**Gtpbp2 (GTP-binding protein 2) in Mus musculus**

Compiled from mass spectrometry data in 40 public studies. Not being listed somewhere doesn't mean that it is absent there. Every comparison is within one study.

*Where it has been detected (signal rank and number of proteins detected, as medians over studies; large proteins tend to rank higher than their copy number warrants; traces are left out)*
  reticulocytes  no. 580 of 2000 (1 study)
  blood progenitor cells  no. 3200 of 8300 (1 study)
  lymph node T cells  no. 3300 of 7000 (1 study)
  Th2 cells  no. 3800 of 7200 (2 studies, 3100 to 4500)
  colon epithelial cells  no. 3900 of 7300 (2 studies)
  testis  no. 3900 of 7200 (4 studies, 3100 to 7200)
  cytotoxic T cells  no. 3800 of 6800 (2 studies, 3500 to 4000)
  IMG microglial cells  no. 4200 of 8100 (1 study)
  retina  no. 4100 of 6700 (2 studies, 3400 to 4700)
  embryo head  no. 4500 of 7400 (1 study)
  colon epithelium (Mus musculus with Citrobacter rodentium)  no. 4200 of 6300 (1 study)
  femur  no. 4200 of 6200 (1 study)
  forearm bone  no. 4400 of 6400 (1 study)
  ML-1 cells  no. 4800 of 7100 (1 study)
  lung  no. 5400 of 9100 (2 studies, 5100 to 5700)
  CD4+ T cells  no. 4900 of 7400 (3 studies, 3900 to 5400)
  microglia  no. 5000 of 7400 (1 study)
  spinal cord macrophages  no. 5300 of 8400 (1 study)
  spleen  no. 5500 of 8400 (4 studies, 4600 to 5900)
  CD8+ T cells  no. 5500 of 7900 (1 study)
  glomeruli  no. 6200 of 9700 (1 study)

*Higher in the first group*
  splenic CD23+ B cells from mice, purified and stimulated in vitro; TLR9 ligand added vs none, in wild-type B cells stimulated with anti-IgM and anti-CD40: 1.4× (n=4)
  splenic CD23+ B cells from mice, purified and stimulated in vitro; TLR9 ligand added vs none, in Rock1 knockout B cells stimulated with anti-IgM and anti-CD40: 1.3× (n=4)
  B cells purified from lymph nodes of adult C57BL/6 mice; anti-CD40 + IL-4 (40 h) vs naive: 1.8× (n=3)
  mouse Hepa1-6 hepatoma cells; 6-AN/Cys@ZIF-8 (24 h) vs untreated: 1.9× (n=4)
  immortalized bone-marrow-derived macrophages from mice; Pam3CSK4 priming then transfected Kdo2-lipid A vs untreated: quantified only in Primed + Kdo2 (n=3)
  sorted male germ cells from mouse testis; zygotene vs leptotene spermatocytes: quantified only in Zygotene (n=3)

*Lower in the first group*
  splenic follicular B cells from mice, sorted and activated in culture with anti-IgM and IL-4 for 24 h; Myc knockout vs control: 1.9× (n=3)
  primary CD4+ T cells from mice transduced with an empty vector; CD3/CD28 activation for 24 h vs non-stimulated, empty vector: 1.7× (n=4)
  primary CD4+ T cells from mice transduced with an empty vector; CD3/CD28 activation for 48 h vs non-stimulated, empty vector: 1.8× (n=4)
  EpCAM+ colonic epithelial cells sorted from distal colon of C57BL/6 mice; wild-type C. rodentium-attached cells (6 dpi) vs uninfected: 2× (n=3)
  EpCAM+ colonic epithelial cells sorted from distal colon of C57BL/6 mice; CRM12 C. rodentium-attached cells (6 dpi) vs uninfected: 1.9× (n=3)
  cultured primary mouse mast cells; IgE and IL-4 vs untreated: 1.9× (n=4)
  cultured primary mouse mast cells; IgE and IL-33 vs untreated: 1.9× (n=4)
  cultured primary mouse mast cells; IL-4 and IL-33 vs untreated: 2.1× (n=4)
  cultured primary mouse mast cells; IgE, IL-4 and IL-33 vs untreated: 2.2× (n=4)
  mouse MBEC4 brain microvascular endothelial cells; GCN2iB vs DMSO, in normal arginine medium: 1.5× (n=3)
  mouse MBEC4 brain microvascular endothelial cells; GCN2iB vs DMSO, in low arginine medium: 1.5× (n=3)
  sorted blood reticulocytes of mice; Maea conditional knockout (Vav1-Cre) vs wild type: 1.4× (n=2)
  sorted male germ cells from mouse testis; early diplotene vs late pachytene spermatocytes: 1.6× (n=3)
  spleen of C57BL/6J mice; 4 weeks vs 1 week of age: 1.6× (n=10)
  testes of adult mice; Mov10l1 conditional knockout vs littermate control: 3.3× (n=5)

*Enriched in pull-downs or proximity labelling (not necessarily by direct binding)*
  biotinylated proteins captured from hippocampal CA1 of mice; PSD95-TurboID in stratum oriens vs control TurboID: 3.3× (n=4)
  biotinylated proteins captured from hippocampal CA1 of mice; PSD95-TurboID in stratum radiatum vs control TurboID: 3.2× (n=4)